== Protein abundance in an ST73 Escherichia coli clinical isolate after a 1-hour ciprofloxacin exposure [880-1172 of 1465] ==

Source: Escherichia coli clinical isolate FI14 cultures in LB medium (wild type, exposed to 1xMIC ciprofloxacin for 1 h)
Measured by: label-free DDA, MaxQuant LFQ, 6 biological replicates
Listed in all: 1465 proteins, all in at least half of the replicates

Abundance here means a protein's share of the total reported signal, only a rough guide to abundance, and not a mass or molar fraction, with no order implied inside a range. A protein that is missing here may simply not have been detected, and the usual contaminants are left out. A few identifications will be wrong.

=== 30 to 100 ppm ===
alr (Alanine racemase); apaH (Bis(5-nucleosyl)-tetraphosphatase (Symmetrical)); arcB (Aerobic respiration two-component sensor histidine kinase ArcB); argH (Argininosuccinate lyase); argR (Transcriptional regulator ArgR); arnC (Undecaprenyl-phosphate 4-deoxy-4-formamido-L-arabinose transferase); aroE (Shikimate dehydrogenase); asmA (Outer membrane assembly protein AsmA); asnA (Aspartate--ammonia ligase); birA (Bifunctional biotin--[acetyl-CoA-carboxylase] ligase/biotin operon repressor BirA); bolA (Transcriptional regulator BolA); coaA (Type I pantothenate kinase); coaD (Pantetheine-phosphate adenylyltransferase); cobA (Uroporphyrinogen-III C-methyltransferase); creA (Protein CreA); csdE (Cysteine desulfurase sulfur acceptor subunit CsdE); cutC (Copper homeostasis protein CutC); cybC (Cytochrome b562); cydC (Cysteine/glutathione ABC transporter ATP-binding protein/permease CydC); cysE (Serine O-acetyltransferase); cysN (Sulfate adenylyltransferase subunit CysN); cysQ (3(2),5-bisphosphate nucleotidase CysQ); dhaM (Dihydroxyacetone kinase subunit DhaM); diaA (DnaA initiator-associating protein DiaA); dnaT (Primosomal protein DnaT); dusA (tRNA dihydrouridine(20/20a) synthase DusA); ECFI4_00505 (outer membrane protease VII (outer membrane protein 3b)); ECFI4_01761 (glyoxalase III, Hsp31 molecular chaperone); ECFI4_02277 (hypothetical protein).
ECFI4_03288 (D-inositol-3-phosphate glycosyltransferase); efeB (Deferrochelatase/peroxidase EfeB); eptA (Phosphoethanolamine transferase EptA); fabR (HTH-type transcriptional repressor FabR); fadR (Fatty acid metabolism transcriptional regulator FadR); FAZ83_00035 (Glucokinase); FAZ83_01035 (Histidine phosphatase family protein); FAZ83_01050 (Nicotinamide mononucleotide deamidase-related protein YfaY); FAZ83_01140 (Bifunctional 3-demethylubiquinone 3-O-methyltransferase/2-octaprenyl-6-hydroxy phenol methylase); FAZ83_01265 (Periplasmic nitrate reductase subunit alpha); FAZ83_01350 (DUF1414 domain-containing protein); FAZ83_01420 (GTP-binding protein); FAZ83_01495 (Deoxyribonuclease IV); FAZ83_01675 (DUF1456 family protein); FAZ83_01875 (Two-component system response regulator); FAZ83_01905 (VOC family protein); FAZ83_02125 (GAF domain-containing protein); FAZ83_02245 (RidA family protein); FAZ83_02465 (L-asparaginase 1); FAZ83_04020 (ADP-ribose pyrophosphatase); FAZ83_04115 (Inorganic triphosphatase); FAZ83_04900 (ROK family protein); FAZ83_04905 (N-acetylmannosamine-6-phosphate 2-epimerase); FAZ83_05025 (Ribonuclease G); FAZ83_05415 (Pitrilysin); FAZ83_06135 (YqgE/AlgH family protein); FAZ83_06610 (DUF3461 family protein); FAZ83_06790 (ABC transporter ATP-binding protein); FAZ83_07995 (Alpha2-macroglobulin).
FAZ83_08465 (Sigma factor-binding protein Crl); FAZ83_08565 (DUF1440 domain-containing protein); FAZ83_09705 (Lysine decarboxylase CadA); FAZ83_09745 (Anaerobic C4-dicarboxylate transporter); FAZ83_10145 (Nucleoside diphosphate kinase regulator); FAZ83_11055 (GMP/IMP nucleotidase); FAZ83_11290 (Protein SlyX); FAZ83_11300 (Transcriptional regulator); FAZ83_11560 (Glutamate decarboxylase); FAZ83_11605 (2-dehydro-3-deoxygluconokinase); FAZ83_12125 (CoA-binding protein); FAZ83_12485 (Replication-associated recombination protein A); FAZ83_12930; FAZ83_12985 (DUF2501 domain-containing protein); FAZ83_13375 (DUF937 domain-containing protein); FAZ83_13470 (NCS2 family permease); FAZ83_14725 (Phosphatase); FAZ83_14830 (YceI family protein); FAZ83_14865 (Lipoprotein); FAZ83_15150 (Lipoprotein); FAZ83_15415 (Transcriptional regulator MntR); FAZ83_15760 (Sulfate adenylyltransferase subunit 2); FAZ83_15950 (Gamma-glutamylcyclotransferase); FAZ83_16845 (Uncharacterized protein); FAZ83_16870 (Uncharacterized protein); FAZ83_16930 (DNA polymerase III subunit gamma/tau); FAZ83_17465 (SDR family oxidoreductase); FAZ83_18435 (DUF2766 domain-containing protein); FAZ83_18665 (CDP-diacylglycerol diphosphatase).
FAZ83_18695 (Ferredoxin--NADP(+) reductase); FAZ83_18980 (Uncharacterized protein); FAZ83_19525 (Bifunctional UDP-sugar hydrolase/5-nucleotidase); FAZ83_20265 (TyrR family transcriptional regulator); FAZ83_20305 (Peptide ABC transporter substrate-binding protein); FAZ83_21855 (Nitrogen regulation protein NR(I)); FAZ83_23115 (Gamma carbonic anhydrase family protein); FAZ83_23445 (TonB-dependent receptor); FAZ83_23655 (Esterase); FAZ83_24385 (YmgD family protein); FAZ83_25100 (FadR family transcriptional regulator); fdxH (Formate dehydrogenase subunit beta); fkpB (FKBP-type peptidyl-prolyl cis-trans isomerase); frsA (Esterase FrsA); ftsI (Peptidoglycan D,D-transpeptidase FtsI); ftsN (Cell division protein FtsN); ftsX (Cell division protein FtsX); fumC (Class II fumarate hydratase); galK (Galactokinase); glgA (Glycogen synthase GlgA); gloC (Hydroxyacylglutathione hydrolase GloC); gppA (Guanosine-5-triphosphate,3-diphosphate diphosphatase); grxB (Glutaredoxin 2); gudD (Glucarate dehydratase); gutQ (Arabinose-5-phosphate isomerase GutQ); hdeB (Acid-activated periplasmic chaperone HdeB); hdhA (7-alpha-hydroxysteroid dehydrogenase); hemG (Menaquinone-dependent protoporphyrinogen IX dehydrogenase); hflD (High frequency lysogenization protein HflD).
hisA (1-(5-phosphoribosyl)-5-[(5-phosphoribosylamino)methylideneamino]imidazole-4-carboxamide isomerase); hisC (Histidinol-phosphate transaminase); hisD (Histidinol dehydrogenase); hxpA (Hexitol phosphatase HpxA); iadA (Beta-aspartyl-peptidase); ibaG (BolA family iron metabolism protein IbaG); ilvD (Dihydroxy-acid dehydratase); ispC (1-deoxy-D-xylulose-5-phosphate reductoisomerase); lamB (Maltoporin LamB); lipB (Lipoyl(Octanoyl) transferase LipB); lldD (Quinone-dependent L-lactate dehydrogenase); lolD (Lipoprotein-releasing ABC transporter ATP-binding protein LolD); lpoB (Penicillin-binding protein activator LpoB); lptG (LPS export ABC transporter permease LptG); lpxB (Lipid-A-disaccharide synthase); lpxC (UDP-3-O-acyl-N-acetylglucosamine deacetylase); lysA (Diaminopimelate decarboxylase); malQ (4-alpha-glucanotransferase); menC (O-succinylbenzoate synthase); metC (Cystathionine beta-lyase); mgsA (Methylglyoxal synthase); miaA (tRNA (Adenosine(37)-N6)-dimethylallyltransferase MiaA); mlaE (Lipid asymmetry maintenance ABC transporter permease subunit MlaE); msbB (Lauroyl-Kdo(2)-lipid IV(A) myristoyltransferase); mscK (Mechanosensitive channel MscK); mscL (Large-conductance mechanosensitive channel protein MscL); murB (UDP-N-acetylmuramate dehydrogenase); murD (UDP-N-acetylmuramoylalanine--D-glutamate ligase); murI (Glutamate racemase).
nadC (Carboxylating nicotinate-nucleotide diphosphorylase); nagA (N-acetylglucosamine-6-phosphate deacetylase); nagZ (Beta-N-acetylhexosaminidase); nhaR (Transcriptional activator NhaR); nlpE (Envelope stress response activation lipoprotein NlpE); nrdR (Transcriptional regulator NrdR); nuoA (NADH-quinone oxidoreductase subunit NuoA); ompW (Outer membrane protein OmpW); osmE (Osmotically-inducible lipoprotein OsmE); panD (Aspartate 1-decarboxylase); pdxA (4-hydroxythreonine-4-phosphate dehydrogenase PdxA); pdxH (Pyridoxamine 5-phosphate oxidase); pdxK (Pyridoxine/pyridoxal/pyridoxamine kinase); pepE (Dipeptidase PepE); pepN (Aminopeptidase N); phoU (Phosphate signaling complex protein PhoU); pmrB (Two-component system sensor histidine kinase PmrB); pqiC (Membrane integrity-associated transporter subunit PqiC); pspE (Thiosulfate sulfurtransferase PspE); pstB (Phosphate ABC transporter ATP-binding protein PstB); purH (Bifunctional phosphoribosylaminoimidazolecarboxamide formyltransferase/IMP cyclohydrolase); putA (Trifunctional transcriptional regulator/proline dehydrogenase/L-glutamate gamma-semialdehyde dehydrogenase); qorB (NAD(P)H:quinone oxidoreductase); queE (7-carboxy-7-deazaguanine synthase QueE); rapZ (RNase adapter RapZ); rcnB (Ni(II)/Co(II) efflux transporter accessory subunit RcnB); recJ (Single-stranded-DNA-specific exonuclease RecJ); recN (DNA repair protein RecN); recR (Recombination protein RecR).
rep (DNA helicase Rep); rfaC (Lipopolysaccharide heptosyltransferase RfaC); rfaH (Transcription/translation regulatory transformer protein RfaH); rfbA (Glucose-1-phosphate thymidylyltransferase RfbA); rffM (Lipopolysaccharide N-acetylmannosaminouronosyltransferase); rffT (TDP-N-acetylfucosamine:lipid II N-acetylfucosaminyltransferase); ribD (Bifunctional diaminohydroxyphosphoribosylaminopyrimidine deaminase/5-amino-6-(5-phosphoribosylamino)uracil reductase RibD); rlmH (23S rRNA (Pseudouridine(1915)-N(3))-methyltransferase RlmH); rluF (23S rRNA pseudouridine(2604) synthase RluF); rnt (Ribonuclease T); robA (MDR efflux pump AcrAB transcriptional activator RobA); rseB (Sigma-E factor regulatory protein RseB); rseP (Sigma E protease regulator RseP); rsmE (16S rRNA (Uracil(1498)-N(3))-methyltransferase); rsmI (16S rRNA (Cytidine(1402)-2-O)-methyltransferase); selB (Selenocysteine-specific translation elongation factor); slmA (Nucleoid occlusion factor SlmA); solA (N-methyl-L-tryptophan oxidase); spoT (Bifunctional GTP diphosphokinase/guanosine-3,5-bis pyrophosphate 3-pyrophosphohydrolase); sseB (Enhanced serine sensitivity protein SseB); sufC (Fe-S cluster assembly ATPase SufC); tamA (Autotransporter assembly complex protein TamA); tar (Methyl-accepting chemotaxis protein II); tatB (Sec-independent protein translocase subunit TatB); tdcG (L-serine ammonia-lyase); tehB (Tellurite resistance methyltransferase TehB); tesB (Acyl-CoA thioesterase II); thiB (Thiamine ABC transporter substrate binding subunit); thiL (Thiamine-phosphate kinase).
trmD (tRNA (Guanosine(37)-N1)-methyltransferase TrmD); trmL (tRNA (Uridine(34)/cytosine(34)/5-carboxymethylaminomethyluridine(34)-2-O)-methyltransferase TrmL); trpA (Tryptophan synthase alpha chain); truA (tRNA pseudouridine(38-40) synthase TruA); tsaC (L-threonylcarbamoyladenylate synthase type 1 TsaC); tsaE (tRNA (Adenosine(37)-N6)-threonylcarbamoyltransferase complex ATPase subunit type 1 TsaE); tusA (Sulfurtransferase TusA); ubiB (Ubiquinone biosynthesis regulatory protein kinase UbiB); ubiJ (Ubiquinone biosynthesis protein UbiJ); yajL (Protein deglycase YajL); ybaK (Cys-tRNA(Pro)/Cys-tRNA(Cys) deacylase YbaK); ybcJ (Ribosome-associated protein YbcJ); ybiV (Sugar-phosphatase YbiV); ycbX (6-N-hydroxylaminopurine resistance protein YcbX); yceG (Endolytic murein transglycosylase); ydcY (DUF2526 domain-containing protein); yeaK (Mischarged aminoacyl-tRNA deacylase); yecA (UPF0149 family protein YecA); ygiW (OB fold stress tolerance protein YgiW); yieH (6-phosphogluconate phosphatase); yigB (5-amino-6-(5-phospho-D-ribitylamino)uracil phosphatase YigB); yqaB (Fructose-1-phosphate/6-phosphogluconate phosphatase); yqfB (UPF0267 protein YqfB); zapA (Cell division protein ZapA); zur (Zinc uptake transcriptional repressor Zur).

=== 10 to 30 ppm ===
adeD (Adenine deaminase); amiA (N-acetylmuramoyl-L-alanine amidase AmiA); amn (AMP nucleosidase); ampH (D-alanyl-D-alanine-carboxypeptidase/endopeptidase AmpH); bhsA (Multiple stress resistance protein BhsA); cobB (NAD-dependent protein deacylase); codA (Cytosine deaminase); dapF (Diaminopimelate epimerase); dedD (Cell division protein DedD); dhaK (Dihydroxyacetone kinase subunit DhaK); dtd (D-tyrosyl-tRNA(Tyr) deacylase); emtA (Membrane-bound lytic murein transglycosylase EmtA).
FAZ83_00080 (Alanine transaminase); FAZ83_02750 (Glutathione peroxidase); FAZ83_03195 (Oxidoreductase); FAZ83_04030 (DUF1190 family protein); FAZ83_04450 (2-hydroxy-3-oxopropionate reductase); FAZ83_04595 (N-acetyltransferase); FAZ83_04600 (SCP2 domain-containing protein); FAZ83_05450 (Prolipoprotein diacylglyceryl transferase); FAZ83_05875 (Tyrosine recombinase XerD); FAZ83_06045 (Erythrose-4-phosphate dehydrogenase); FAZ83_06085 (Metalloprotease LoiP); FAZ83_09775 (DUF4156 domain-containing protein).
FAZ83_10845 (HTH-type transcriptional regulator GntR); FAZ83_13330 (DUF3748 domain-containing protein); FAZ83_13625 (Low affinity potassium transporter Kup); FAZ83_15120 (NAD(P)-dependent oxidoreductase); FAZ83_15930 (HlyC/CorC family transporter); FAZ83_17625 (Nif3-like dinuclear metal center hexameric protein); FAZ83_18930 (D-amino acid dehydrogenase); FAZ83_20090 (DeoR/GlpR transcriptional regulator); FAZ83_20890 (Thymidine kinase); FAZ83_21500 (HTH-type transcriptional repressor NsrR); fbaB (Class I fructose-bisphosphate aldolase); galT (Galactose-1-phosphate uridylyltransferase).
glcB (Malate synthase G); gpmB (Phosphoglycerate mutase GpmB); hisF (Imidazole glycerol phosphate synthase subunit HisF); hisH (Imidazole glycerol phosphate synthase subunit HisH); hslJ (Heat shock protein HslJ); iclR (Glyoxylate bypass operon transcriptional repressor IclR); lolE (Lipoprotein-releasing ABC transporter permease subunit LolE); menF (Isochorismate synthase MenF); moaC (Cyclic pyranopterin monophosphate synthase MoaC); moaE (Molybdopterin synthase catalytic subunit MoaE); mreC (Rod shape-determining protein MreC); nagC (DNA-binding transcriptional regulator NagC).
nikA (Nickel ABC transporter, nickel/metallophore periplasmic binding protein); nrdD (Anaerobic ribonucleoside-triphosphate reductase); opgB (Phosphatidylglycerol--membrane-oligosaccharide glycerophosphotransferase); panM (Aspartate 1-decarboxylase autocleavage activator PanM); pheA (Bifunctional chorismate mutase/prephenate dehydratase); pncB (Nicotinate phosphoribosyltransferase); pncC (Nicotinamide-nucleotide amidase); purM (Phosphoribosylformylglycinamidine cyclo-ligase); radA (DNA repair protein RadA); rcsD (Phosphotransferase RcsD); ribA (GTP cyclohydrolase II); rlpA (Endolytic peptidoglycan transglycosylase RlpA).
rmuC (DNA recombination protein RmuC); ubiI (FAD-dependent 2-octaprenylphenol hydroxylase); xseB (Exodeoxyribonuclease VII small subunit); yebF (Protein YebF); ygaP (Thiosulfate sulfurtransferase YgaP).